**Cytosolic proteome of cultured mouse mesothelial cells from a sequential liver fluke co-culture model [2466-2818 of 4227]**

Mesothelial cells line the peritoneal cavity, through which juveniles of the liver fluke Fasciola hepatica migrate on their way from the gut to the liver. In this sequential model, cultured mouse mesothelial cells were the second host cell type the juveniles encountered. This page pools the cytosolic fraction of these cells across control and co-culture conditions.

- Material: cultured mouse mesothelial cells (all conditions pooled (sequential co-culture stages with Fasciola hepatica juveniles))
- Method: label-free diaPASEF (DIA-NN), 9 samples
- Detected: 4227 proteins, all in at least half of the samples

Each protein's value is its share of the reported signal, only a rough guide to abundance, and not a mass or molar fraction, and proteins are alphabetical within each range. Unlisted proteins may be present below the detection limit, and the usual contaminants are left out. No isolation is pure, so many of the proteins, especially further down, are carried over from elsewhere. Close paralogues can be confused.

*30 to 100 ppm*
Acadl (Long-chain specific acyl-CoA dehydrogenase, mitochondrial): usual location: mitochondrion; Aco1 (Cytoplasmic aconitate hydratase): usual location: cytoplasm and cytosol; Afg2b (ATPase family gene 2 protein homolog B): usual location: cytoplasm and cytoskeleton; Ak3 (GTP:AMP phosphotransferase AK3, mitochondrial): usual location: mitochondrion; Akap13 (A-kinase anchor protein 13): usual location: cytoplasm and cytosol; Akr7a2 (Aflatoxin B1 aldehyde reductase member 2): usual location: mitochondrion and Golgi; Ankzf1 (tRNA endonuclease ANKZF1): usual location: cytoplasm; Arap3 (Arf-GAP with Rho-GAP domain, ANK repeat and PH domain-containing protein 3): usual location: cytoplasm and cell membrane; Arb2a (Cotranscriptional regulator ARB2A): usual location: nucleus and cytoplasm; Arfgap2 (ADP-ribosylation factor GTPase-activating protein 2): usual location: cytoplasm and Golgi; Arhgap17 (Rho GTPase-activating protein 17): usual location: membrane and cytoplasm; Asah1 (Acid ceramidase): usual location: lysosome and secreted; Ascc1 (Activating signal cointegrator 1 complex subunit 1): usual location: nucleus; Atg4b (Cysteine protease ATG4B): usual location: cytoplasm and cytosol; Bloc1s4 (Biogenesis of lysosome-related organelles complex 1 subunit 4): usual location: cytoplasm; Brwd3 (Bromodomain and WD repeat-containing protein 3).
Bsdc1 (BSD domain-containing protein 1); C1d (Nuclear nucleic acid-binding protein C1D): usual location: nucleus and cytoplasm; Casp6 (Caspase-6): usual location: cytoplasm and nucleus; Ccdc22 (Coiled-coil domain-containing protein 22): usual location: endosome and cytoplasm; Cdk5 (Cyclin-dependent kinase 5): usual location: nucleus and cytoplasm; Cep97 (Centrosomal protein of 97 kDa): usual location: cytoplasm and cytoskeleton; Cfap36 (Cilia- and flagella-associated protein 36): usual location: nucleus and cytoplasm; Chmp7 (Charged multivesicular body protein 7): usual location: cytoplasm and nucleus; Cmas (N-acylneuraminate cytidylyltransferase): usual location: nucleus; Cnot10 (CCR4-NOT transcription complex subunit 10): usual location: cytoplasm and nucleus; Cnpy4 (Protein canopy homolog 4): usual location: secreted; Commd9 (COMM domain-containing protein 9): usual location: nucleus and cytoplasmic vesicle; Cpsf7 (Cleavage and polyadenylation specificity factor subunit 7): usual location: nucleus and cytoplasm; Crlf3 (Cytokine receptor-like factor 3): usual location: cytoplasm; Ctsl (Procathepsin L): usual location: lysosome and apical cell membrane; Ctu2 (Cytoplasmic tRNA 2-thiolation protein 2): usual location: cytoplasm.
Def6 (Differentially expressed in FDCP 6): usual location: cytoplasm and cell membrane; Dhrs1 (Dehydrogenase/reductase SDR family member 1): usual location: endoplasmic reticulum; Diablo (Diablo IAP-binding mitochondrial protein): usual location: mitochondrion and cytoplasm; Dis3l2 (DIS3-like exonuclease 2): usual location: cytoplasm and p-body; Dlat (Dihydrolipoyllysine-residue acetyltransferase component of pyruvate dehydrogenase complex, mitochondrial): usual location: mitochondrion; Dph1 (2-(3-amino-3-carboxypropyl)histidine synthase subunit 1): usual location: nucleus and cytoplasm; Dtd1 (D-aminoacyl-tRNA deacylase 1): usual location: nucleus and cytoplasm; Eef1akmt4-Ece2/Eef1akmt4 (EEF1AKMT4-ECE2 readthrough transcript protein): usual location: Golgi and cytoplasmic vesicle; Eef2k (Eukaryotic elongation factor 2 kinase); Efs (Embryonal Fyn-associated substrate); Ehd3/Ehd1 (EH domain-containing protein 3): usual location: recycling endosome membrane and cell membrane; Elp5 (Elongator complex protein 5): usual location: nucleus and cytoplasm; Epdr1 (Mammalian ependymin-related protein 1): usual location: lysosome and secreted; Exosc2 (Exosome complex component RRP4): usual location: cytoplasm and nucleus; Exosc4 (Exosome complex component RRP41): usual location: cytoplasm and nucleus; Fbxo7 (F-box only protein 7): usual location: cytoplasm and nucleus.
Fcho2 (F-BAR domain only protein 2): usual location: membrane and clathrin-coated pit; Fryl (FRY like transcription coactivator); Gatd1 (Glutamine amidotransferase-like class 1 domain-containing protein 1): usual location: secreted and early endosome; Gch1 (GTP cyclohydrolase 1): usual location: cytoplasm and nucleus; Gid8 (Glucose-induced degradation protein 8 homolog): usual location: cytoplasm and nucleus; Gins4 (DNA replication complex GINS protein SLD5): usual location: nucleus and chromosome; Glg1 (Golgi apparatus protein 1): usual location: cell membrane and Golgi; Gripap1 (GRIP1-associated protein 1): usual location: early endosome membrane and recycling endosome membrane; Grwd1 (Glutamate-rich WD repeat-containing protein 1): usual location: nucleus and nucleolus; Heatr1 (HEAT repeat-containing protein 1); Helb (DNA helicase B): usual location: nucleus and cytoplasm; Ift25 (Intraflagellar transport protein 25 homolog): usual location: cell projection and cilium; Ip6k1 (Inositol hexakisphosphate kinase 1): usual location: cytoplasm and nucleus; Ivd (Isovaleryl-CoA dehydrogenase, mitochondrial): usual location: mitochondrion; Kcmf1 (E3 ubiquitin-protein ligase KCMF1): usual location: cytoplasm and late endosome; Keap1 (Kelch-like ECH-associated protein 1): usual location: cytoplasm and nucleus.
Khk (Ketohexokinase); Kif1b (Kinesin-like protein KIF1B): usual location: cytoplasm and cytoskeleton; Kif3a (Kinesin-like protein KIF3A): usual location: cytoplasm and cytoskeleton; L3hypdh (Trans-L-3-hydroxyproline dehydratase); Lamb1 (Laminin subunit beta-1): usual location: secreted and extracellular space; Lrba (Lipopolysaccharide-responsive and beige-like anchor protein): usual location: cell membrane and endoplasmic reticulum; Lrch1 (Leucine-rich repeat and calponin homology domain-containing protein 1): usual location: cytoplasm; Ltn1 (E3 ubiquitin-protein ligase listerin): usual location: cytoplasm and cytosol; Luzp1 (Leucine zipper protein 1): usual location: cytoplasm and cytoskeleton; Man2b2 (Epididymis-specific alpha-mannosidase): usual location: secreted; Manf (Mesencephalic astrocyte-derived neurotrophic factor): usual location: secreted and endoplasmic reticulum; Mastl (Serine/threonine-protein kinase greatwall): usual location: cytoplasm and cytoskeleton; Mbd3 (Methyl-CpG-binding domain protein 3): usual location: nucleus and chromosome; Med10 (Mediator of RNA polymerase II transcription subunit 10): usual location: nucleus; Med18 (Mediator of RNA polymerase II transcription subunit 18): usual location: nucleus; Mettl3 (N(6)-adenosine-methyltransferase catalytic subunit METTL3): usual location: nucleus and cytoplasm.
Mkrn2 (E3 ubiquitin-protein ligase makorin-2): usual location: cytoplasm and nucleus; Mns1 (Meiosis-specific nuclear structural protein 1): usual location: nucleus and cytoplasm; Mpdz (Multiple PDZ domain protein): usual location: cell membrane and apical cell membrane; Mpi (Mannose-6-phosphate isomerase): usual location: cytoplasm; Mpst (3-mercaptopyruvate sulfurtransferase): usual location: cytoplasm and mitochondrion; Mre11 (Double-strand break repair protein MRE11): usual location: nucleus and chromosome; Msi2 (RNA-binding protein Musashi homolog 2): usual location: cytoplasm; Msto1 (Protein misato homolog 1): usual location: mitochondrion and cytoplasm; Mta1 (Metastasis-associated protein MTA1): usual location: nucleus and cytoplasm; Mthfd1l (Monofunctional C1-tetrahydrofolate synthase, mitochondrial): usual location: mitochondrion; Naa30 (N-alpha-acetyltransferase 30): usual location: cytoplasm and nucleus; Nanp (N-acylneuraminate-9-phosphatase); Nelfa (Negative elongation factor A): usual location: nucleus; Nfrkb (Nuclear factor related to kappa-B-binding protein): usual location: nucleus; Nmd3 (60S ribosomal export protein NMD3): usual location: cytoplasm and nucleus; Nme3 (Nucleoside diphosphate kinase 3): usual location: mitochondrion and cytoplasm.
Nmt2 (Glycylpeptide N-tetradecanoyltransferase 2): usual location: cytoplasm and membrane; Noc3l (Nucleolar complex protein 3 homolog): usual location: nucleus and nucleolus; Nop10 (H/ACA ribonucleoprotein complex subunit 3): usual location: nucleus and nucleolus; Nosip (Nitric oxide synthase-interacting protein): usual location: cytoplasm and nucleus; Nr3c1 (Glucocorticoid receptor): usual location: cytoplasm and nucleus; Nsmce2 (E3 SUMO-protein ligase NSE2): usual location: nucleus and chromosome; Ntpcr (Cancer-related nucleoside-triphosphatase homolog); Nup43 (Nucleoporin Nup43): usual location: chromosome and centromere; Oasl1 (2'-5'-oligoadenylate synthase-like protein 1): usual location: nucleus and nucleolus; Osbpl2 (Oxysterol-binding protein-related protein 2): usual location: cytoplasm and cytosol; Otud4 (OTU domain-containing protein 4): usual location: cytoplasm and nucleus; Pank4 (4'-phosphopantetheine phosphatase): usual location: cytoplasm; Pdcd2l (Programmed cell death protein 2-like); Pds5a (Sister chromatid cohesion protein PDS5 homolog A): usual location: nucleus; Pfkp (ATP-dependent 6-phosphofructokinase, platelet type): usual location: cytoplasm; Pld1 (Phospholipase D1): usual location: cytoplasm and perinuclear region.
Plin2 (Perilipin-2): usual location: membrane and lipid droplet; Ppfia1 (Ppfia1 protein); Ppp6r1 (Serine/threonine-protein phosphatase 6 regulatory subunit 1): usual location: cytoplasm; Prmt6 (Protein arginine N-methyltransferase 6): usual location: nucleus; Psmb9 (Proteasome subunit beta type-9): usual location: cytoplasm and nucleus; Pxn (Paxillin): usual location: cytoplasm and cytoskeleton; Rbm15 (RNA-binding protein 15): usual location: nucleus and nucleoplasm; Rbm26 (RNA-binding protein 26); Rbmxl1 (RNA binding motif protein, X-linked-like-1): usual location: nucleus; Rcbtb2 (RCC1 and BTB domain-containing protein 2): usual location: cytoplasmic vesicle and secretory vesicle; Rcl1 (RNA 3'-terminal phosphate cyclase-like protein): usual location: nucleus and nucleolus; Rfc3 (Replication factor C subunit 3): usual location: nucleus; Ric8a (Chaperone Ric-8A): usual location: cytoplasm and cell cortex; Rmdn3 (Regulator of microtubule dynamics protein 3): usual location: mitochondrion and cytoplasm; Rnf2 (E3 ubiquitin-protein ligase RING2): usual location: nucleus and cytoplasm; Rptor (Regulatory-associated protein of mTOR): usual location: cytoplasm and lysosome.
Rraga (Ras-related GTP-binding protein A): usual location: cytoplasm and nucleus; Sar1b (Small COPII coat GTPase SAR1B): usual location: endoplasmic reticulum and Golgi; Sec14l1 (SEC14-like protein 1): usual location: cytoplasm and Golgi; Sec16a (Protein transport protein Sec16A): usual location: endoplasmic reticulum and Golgi; Sec23a (Protein transport protein Sec23A): usual location: cytoplasmic vesicle and copii-coated vesicle membrane; Sec24b (SEC24 homolog B, COPII coat complex component); Sephs1 (Selenide, water dikinase 1): usual location: cell membrane and nucleus; Sfr1 (Swi5-dependent recombination DNA repair protein 1 homolog): usual location: nucleus; Sh3bp1 (SH3 domain-binding protein 1): usual location: cell projection and cell junction; Slain2 (SLAIN motif-containing protein 2): usual location: cytoplasm and cytoskeleton; Smad3 (Mothers against decapentaplegic homolog 3): usual location: cytoplasm and nucleus; Son (Protein SON): usual location: nucleus; Ss18 (Protein SSXT): usual location: nucleus; Strn3 (Striatin-3): usual location: cytoplasm and membrane; Tbl1x (F-box-like/WD repeat-containing protein TBL1X): usual location: nucleus; Tbl1xr1 (F-box-like/WD repeat-containing protein TBL1XR1): usual location: nucleus.
Tcerg1 (Transcription elongation regulator 1): usual location: nucleus; Tdp2 (Tyrosyl-DNA phosphodiesterase 2): usual location: nucleus and pml body; Thoc1 (THO complex subunit 1): usual location: nucleus and nucleoplasm; Thoc5 (THO complex subunit 5 homolog): usual location: nucleus and cytoplasm; Tmed10 (Transmembrane emp24 domain-containing protein 10): usual location: endoplasmic reticulum and Golgi; Tns3 (Tensin-3): usual location: cell junction and focal adhesion; Tom1l2 (TOM1-like protein 2); Tra2a (Transformer-2 protein homolog alpha): usual location: nucleus; Traf2 (TNF receptor-associated factor 2): usual location: cytoplasm; Trappc1 (Trafficking protein particle complex subunit 1): usual location: Golgi and endoplasmic reticulum; Trip4 (Activating signal cointegrator 1): usual location: nucleus and cytoplasm; Tsc22d2 (TSC22 domain family protein 2); Ttc39b (Tetratricopeptide repeat protein 39B); Tut1 (Speckle targeted PIP5K1A-regulated poly(A) polymerase): usual location: nucleus and nucleolus; Txnl4a (Thioredoxin-like protein 4A): usual location: nucleus; Ubr2 (E3 ubiquitin-protein ligase UBR2): usual location: nucleus and chromosome.
Usp19 (Ubiquitin carboxyl-terminal hydrolase 19): usual location: endoplasmic reticulum; Utp25 (U3 small nucleolar RNA-associated protein 25 homolog): usual location: nucleus and nucleolus; Utp4 (U3 small nucleolar RNA-associated protein 4 homolog): usual location: nucleus and nucleolus; Vps13c (Intermembrane lipid transfer protein VPS13C): usual location: mitochondrion and lipid droplet; Vps35l (VPS35 endosomal protein-sorting factor-like): usual location: membrane and endosome; Vps52 (Vacuolar protein sorting-associated protein 52 homolog): usual location: Golgi and endosome membrane; Washc2 (WASH complex subunit 2): usual location: early endosome membrane and cell membrane; Xpo4 (Exportin-4): usual location: cytoplasm and nucleus; Ythdf1 (YTH domain-containing family protein 1): usual location: cytoplasm and p-body; Zer1 (Protein zer-1 homolog); Znf330 (Zinc finger protein 330): usual location: nucleus and nucleolus.

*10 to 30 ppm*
Aatf (Protein AATF): usual location: nucleus and nucleolus; Acaa2 (3-ketoacyl-CoA thiolase, mitochondrial): usual location: mitochondrion; Add2 (Beta-adducin): usual location: cytoplasm and cytoskeleton; Aida (Axin interactor, dorsalization-associated protein); Alkbh8 (tRNA (carboxymethyluridine(34)-5-O)-methyltransferase ALKBH8): usual location: cytoplasm and nucleus; Arfgap1 (ADP-ribosylation factor GTPase-activating protein 1): usual location: cytoplasm and Golgi; Arfip2 (Arfaptin-2): usual location: Golgi; Arg1 (Arginase-1): usual location: cytoplasm and cytoplasmic granule; Arhgap21 (Rho GTPase-activating protein 21): usual location: Golgi and cell junction; Arhgef6 (Rho guanine nucleotide exchange factor 6): usual location: cell projection and lamellipodium; Arid4b (AT-rich interactive domain-containing protein 4B): usual location: nucleus; Arl8a/Arl8b (ADP-ribosylation factor-like protein 8A): usual location: late endosome membrane and lysosome; Armc6 (Armadillo repeat-containing protein 6); Arpc1a (Actin-related protein 2/3 complex subunit 1A): usual location: cytoplasm and cytoskeleton; Arrb1 (Beta-arrestin-1): usual location: cytoplasm and nucleus; Atad2 (ATPase family AAA domain-containing protein 2): usual location: nucleus; Bag2 (BAG family molecular chaperone regulator 2); Bcar3 (Breast cancer anti-estrogen resistance protein 3 homolog): usual location: cytoplasm and cell junction; Bcas2 (Pre-mRNA-splicing factor SPF27): usual location: nucleus and nucleolus; Bcas3 (BCAS3 microtubule associated cell migration factor): usual location: nucleus and cytoplasm; Bloc1s3 (Biogenesis of lysosome-related organelles complex 1 subunit 3): usual location: cytoplasm.
Brd4 (Bromodomain-containing protein 4): usual location: nucleus and chromosome; Cc2d1a (Coiled-coil and C2 domain-containing protein 1A): usual location: cytoplasm and nucleus; Ccdc102a (Coiled-coil domain-containing protein 102A); Ccdc137 (Coiled-coil domain-containing protein 137): usual location: chromosome; Ccdc93 (Coiled-coil domain-containing protein 93): usual location: early endosome; Ccnt1 (Cyclin-T1): usual location: nucleus; Cdc34 (Ubiquitin-conjugating enzyme E2 R1): usual location: cytoplasm and nucleus; Cdc42bpb (Serine/threonine-protein kinase MRCK beta): usual location: cytoplasm and cell membrane; Cenpe (Centromere-associated protein E): usual location: cytoplasm and cytoskeleton; Ces1 (Liver carboxylesterase 1): usual location: endoplasmic reticulum and cytoplasm; Chaf1a (Chromatin assembly factor 1 subunit A): usual location: nucleus; Chaf1b (Chromatin assembly factor 1 subunit B): usual location: nucleus and cytoplasm; Chlsn (Cholesin): usual location: secreted; Cmtr1 (Cap-specific mRNA (nucleoside-2'-O-)-methyltransferase 1): usual location: nucleus; Commd4 (COMM domain-containing protein 4): usual location: cytoplasm and nucleus; Csrp2 (Cysteine and glycine-rich protein 2): usual location: nucleus; Ctu1 (Cytoplasmic tRNA 2-thiolation protein 1): usual location: cytoplasm; Dapk3 (Death-associated protein kinase 3): usual location: nucleus and pml body; Dcaf11 (DDB1- and CUL4-associated factor 11); Dcun1d5 (DCN1-like protein 5): usual location: nucleus and cytoplasm; Ddx52 (Probable ATP-dependent RNA helicase DDX52): usual location: nucleus and nucleolus.
Ddx56 (Probable ATP-dependent RNA helicase DDX56): usual location: nucleus and nucleolus; Dip2b (Disco-interacting protein 2 homolog B): usual location: cell projection and dendrite; Dlgap5 (Disks large-associated protein 5): usual location: nucleus and cytoplasm; Dnajb4 (DnaJ homolog subfamily B member 4): usual location: cytoplasm and cell membrane; Dynll1 (Dynein light chain 1, cytoplasmic): usual location: cytoplasm and cytoskeleton; Eif4e2 (Eukaryotic translation initiation factor 4E type 2): usual location: cytoplasm and p-body; Eif4ebp1 (Eukaryotic translation initiation factor 4E-binding protein 1): usual location: cytoplasm and nucleus; Elmo2 (Engulfment and cell motility protein 2): usual location: cytoplasm and cytosol; Elp4 (Elongator complex protein 4): usual location: cytoplasm and nucleus; Fam120b (Constitutive coactivator of peroxisome proliferator-activated receptor gamma): usual location: nucleus; Fbxo4 (F-box only protein 4): usual location: cytoplasm; Fntb (Protein farnesyltransferase subunit beta); Focad (Focadhesin): usual location: cell junction and focal adhesion; Gcfc2 (Intron Large complex component GCFC2): usual location: nucleus and nucleoplasm; Gfm1 (Elongation factor G, mitochondrial): usual location: mitochondrion; Ggps1 (Geranylgeranyl pyrophosphate synthase): usual location: cytoplasm and perinuclear region; Gigyf1 (GRB10-interacting GYF protein 1); Gnai3 (Guanine nucleotide-binding protein G(i) subunit alpha-3): usual location: cytoplasm and cell membrane; Gpalpp1 (GPALPP motifs-containing protein 1); Gsk3a (Glycogen synthase kinase-3 alpha); Gulp1 (PTB domain-containing engulfment adapter protein 1): usual location: cytoplasm.
H1f10 (H1 histone family, member X); Hadha (Trifunctional enzyme subunit alpha, mitochondrial): usual location: mitochondrion; Hmga1 (High mobility group protein HMG-I/HMG-Y): usual location: nucleus and chromosome; Homer1 (Homer protein homolog 1): usual location: cytoplasm and postsynaptic density; Hsd17b10 (3-hydroxyacyl-CoA dehydrogenase type-2): usual location: mitochondrion; Hsd17b11 (Estradiol 17-beta-dehydrogenase 11): usual location: endoplasmic reticulum and lipid droplet; Ints2 (Integrator complex subunit 2): usual location: nucleus and cytoplasm; Ints9 (Integrator complex subunit 9): usual location: nucleus and cytoplasm; Ipo8 (Importin-8): usual location: cytoplasm and nucleus; Iqcb1 (IQ calmodulin-binding motif-containing protein 1): usual location: cytoplasm and cytoskeleton; Iws1 (Protein IWS1 homolog): usual location: nucleus; Kif13b (Kinesin family member 13B); Kifap3 (Kinesin-associated protein 3); Lgalsl (Galectin-related protein); Lnpep (Leucyl-cystinyl aminopeptidase): usual location: cell membrane and endomembrane system; Lnpk (Endoplasmic reticulum junction formation protein lunapark): usual location: endoplasmic reticulum; Lpp (Lipoma-preferred partner homolog): usual location: nucleus and cytoplasm; Lrpprc (Leucine-rich PPR motif-containing protein, mitochondrial): usual location: mitochondrion and nucleus; Lsm14b (Protein LSM14 homolog B): usual location: cytoplasm and cytoplasmic ribonucleoprotein granule; Maged1 (Melanoma-associated antigen D1): usual location: nucleus and cytoplasm; Mapk9 (Mitogen-activated protein kinase 9): usual location: cytoplasm and nucleus.
Med17 (Mediator of RNA polymerase II transcription subunit 17): usual location: nucleus; Mlh1 (DNA mismatch repair protein Mlh1): usual location: nucleus and chromosome; Mrpl12 (Large ribosomal subunit protein bL12m): usual location: mitochondrion; Mtmr9 (Myotubularin-related protein 9): usual location: cytoplasm and cell projection; Mtor (Serine/threonine-protein kinase mTOR): usual location: lysosome and endoplasmic reticulum; Myo5b/Myo5a (Unconventional myosin-Vb): usual location: cytoplasm; Nbea (Neurobeachin): usual location: membrane and endomembrane system; Ncam1 (Neural cell adhesion molecule 1): usual location: cell membrane; Nfatc2ip (NFATC2-interacting protein): usual location: nucleus and cytoplasm; Ngdn (Neuroguidin): usual location: nucleus and nucleolus; Nktr (NK-tumor recognition protein): usual location: cell membrane; Nol3 (Nucleolar protein 3): usual location: cytoplasm and mitochondrion; Nsun5 (28S rRNA (cytosine-C(5))-methyltransferase): usual location: nucleus and nucleolus; Nup88 (Nuclear pore complex protein Nup88): usual location: nucleus and nuclear pore complex; Ogdh (2-oxoglutarate dehydrogenase complex component E1): usual location: mitochondrion and nucleus; Ogfod1 (Prolyl 3-hydroxylase OGFOD1): usual location: cytoplasm and nucleus; Pals1 (Protein PALS1): usual location: Golgi and cell membrane; Pals2 (Protein PALS2): usual location: membrane; Parg (Poly(ADP-ribose) glycohydrolase): usual location: nucleus; Pde5a (cGMP-specific 3',5'-cyclic phosphodiesterase); Pdha1 (Pyruvate dehydrogenase E1 component subunit alpha, somatic form, mitochondrial): usual location: mitochondrion.
Pds5b (Sister chromatid cohesion protein PDS5 homolog B): usual location: nucleus; Pgm2l1 (Glucose 1,6-bisphosphate synthase): usual location: cytoplasm and cytosol; Phf10 (PHD finger protein 10): usual location: nucleus; Phldb2 (Pleckstrin homology-like domain family B member 2): usual location: cytoplasm and membrane; Phpt1 (14 kDa phosphohistidine phosphatase): usual location: cytoplasm; Pi4kb (Phosphatidylinositol 4-kinase beta): usual location: endomembrane system and mitochondrion; Pik3c3 (Phosphatidylinositol 3-kinase catalytic subunit type 3): usual location: midbody and late endosome; Pik3r4 (Phosphoinositide 3-kinase regulatory subunit 4): usual location: late endosome and cytoplasmic vesicle; Pip4k2a/Pip4k2b (Phosphatidylinositol 5-phosphate 4-kinase type-2 alpha): usual location: cell membrane and nucleus; Pmpcb (Mitochondrial-processing peptidase subunit beta): usual location: mitochondrion; Pogz (Pogo transposable element with ZNF domain): usual location: nucleus and chromosome; Pole (DNA polymerase epsilon catalytic subunit A): usual location: nucleus; Polr2g (DNA-directed RNA polymerase II subunit RPB7): usual location: nucleus; Polr3b (DNA-directed RNA polymerase III subunit RPC2): usual location: nucleus and cytoplasm; Polr3d (DNA-directed RNA polymerase III subunit RPC4): usual location: nucleus; Ppp1r11 (E3 ubiquitin-protein ligase PPP1R11); Prepl (Prolyl endopeptidase-like): usual location: cytoplasm and cytosol; Prkacb (cAMP-dependent protein kinase catalytic subunit beta): usual location: cytoplasm and cell membrane; Prkci (Protein kinase C iota type): usual location: cytoplasm and membrane; Prp4k (Serine/threonine-protein kinase PRP4 homolog): usual location: nucleus and chromosome; Psmd10 (26S proteasome non-ATPase regulatory subunit 10): usual location: cytoplasm and nucleus.
Pter (N-acetyltaurine hydrolase): usual location: cytoplasm and cytosol; Ptpdc1 (Protein tyrosine phosphatase domain-containing protein 1); Rab2a (Ras-related protein Rab-2A): usual location: endoplasmic reticulum and melanosome; Rabep1 (Rab GTPase-binding effector protein 1): usual location: cytoplasm and early endosome; Rap1b (Ras-related protein Rap-1b): usual location: cell membrane and cytoplasm; Riox2 (Ribosomal oxygenase 2): usual location: nucleus and nucleolus; Rnf213 (E3 ubiquitin-protein ligase RNF213): usual location: cytoplasm and cytosol; Rpf1 (Ribosome production factor 1): usual location: nucleus and nucleolus; Sapcd2 (Suppressor APC domain-containing protein 2): usual location: cytoplasm and nucleus; Scly (Selenocysteine lyase): usual location: cytoplasm and cytosol; Sdha (Succinate dehydrogenase [ubiquinone] flavoprotein subunit, mitochondrial): usual location: mitochondrion; Sec22b (Vesicle-trafficking protein SEC22b): usual location: endoplasmic reticulum and Golgi; Senp3 (Sentrin-specific protease 3): usual location: nucleus and nucleolus; Sephs2 (Selenide, water dikinase 2); Shc1 (SHC-transforming protein 1): usual location: cytoplasm and cell junction; Smad1/Smad5 (Mothers against decapentaplegic homolog 1): usual location: cytoplasm and nucleus; Smg9 (Nonsense-mediated mRNA decay factor SMG9); Snrpc (U1 small nuclear ribonucleoprotein C): usual location: nucleus; Spag7 (Sperm-associated antigen 7): usual location: nucleus; Spryd4 (SPRY domain-containing protein 4); Srpra (Signal recognition particle receptor subunit alpha): usual location: endoplasmic reticulum.
Ssr1 (Translocon-associated protein subunit alpha): usual location: endoplasmic reticulum; Stk25 (Serine/threonine-protein kinase 25): usual location: cytoplasm and Golgi; Strip1 (Striatin-interacting protein 1): usual location: cytoplasm; Sucla2 (Succinate--CoA ligase [ADP-forming] subunit beta, mitochondrial): usual location: mitochondrion; Sugp1 (SURP and G-patch domain-containing protein 1): usual location: nucleus; Tanc1 (Protein TANC1): usual location: postsynaptic density; Tbc1d5 (TBC1 domain family member 5): usual location: endosome membrane and cytoplasmic vesicle; Tbk1 (Serine/threonine-protein kinase TBK1): usual location: cytoplasm; Tgfb1i1 (Transforming growth factor beta-1-induced transcript 1 protein): usual location: cell junction and focal adhesion; Thoc2 (THO complex subunit 2): usual location: nucleus and cytoplasm; Thtpa (Thiamine-triphosphatase): usual location: cytoplasm; Tk1 (Thymidine kinase, cytosolic): usual location: cytoplasm; Tln2 (Talin-2): usual location: cytoplasm and cell junction; Tmem43 (Transmembrane protein 43): usual location: endoplasmic reticulum and nucleus; Trappc6b (Trafficking protein particle complex subunit 6B): usual location: Golgi and endoplasmic reticulum; Trim23 (E3 ubiquitin-protein ligase TRIM23): usual location: cytoplasm and endomembrane system; Trim25 (E3 ubiquitin/ISG15 ligase TRIM25): usual location: cytoplasm and stress granule; Tspan6 (Tetraspanin-6): usual location: membrane; Ttc33 (Tetratricopeptide repeat protein 33); Ttc38 (Tetratricopeptide repeat protein 38); Ttc5 (Tetratricopeptide repeat protein 5): usual location: nucleus and cytoplasm.
Txlng (Gamma-taxilin): usual location: nucleus and cytoplasm; Ublcp1 (Ubiquitin-like domain-containing CTD phosphatase 1): usual location: nucleus; Ufl1 (E3 UFM1-protein ligase 1): usual location: endoplasmic reticulum and cytoplasm; Upf3b (UPF3 regulator of nonsense transcripts homolog B (yeast)); Usp11 (Ubiquitin carboxyl-terminal hydrolase 11): usual location: nucleus and cytoplasm; Usp25 (Ubiquitin carboxyl-terminal hydrolase 25): usual location: cytoplasm and nucleus; Vhl (von Hippel-Lindau disease tumor suppressor): usual location: cytoplasm and cell membrane; Vps11 (Vacuolar protein sorting-associated protein 11 homolog): usual location: late endosome membrane and lysosome; Vps33a (Vacuolar protein sorting-associated protein 33A): usual location: cytoplasmic vesicle and late endosome membrane; Vps37b (Vacuolar protein sorting-associated protein 37B): usual location: late endosome membrane; Vps51 (Vacuolar protein sorting-associated protein 51 homolog): usual location: Golgi and recycling endosome; Wdr11 (WD repeat-containing protein 11): usual location: cytoplasm and cytoskeleton; Xrcc1 (DNA repair protein XRCC1): usual location: nucleus and chromosome; Zfr (Zinc finger RNA-binding protein): usual location: nucleus and cytoplasm.